== 5571930 – Transaldolase, Aedes aegypti [Q16VW8] ==

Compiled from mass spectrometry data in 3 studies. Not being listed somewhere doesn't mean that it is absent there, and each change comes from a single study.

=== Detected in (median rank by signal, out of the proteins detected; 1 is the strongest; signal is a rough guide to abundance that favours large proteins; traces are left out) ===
embryo (Aedes aegypti with Wolbachia pipientis)	no. 65 of 1000 (1 study)
testis (Aedes aegypti with Wolbachia pipientis)	no. 360 of 2400 (1 study)
larva	no. 310 of 860 (1 study)
Aag-2 cells	no. 580 of 1400 (1 study)
Aag-2 cells (Aedes aegypti with Chikungunya virus)	no. 580 of 1300 (1 study)

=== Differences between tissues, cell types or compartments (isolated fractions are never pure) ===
Aedes aegypti; early embryo vs testis: 2.8-fold higher (n=3)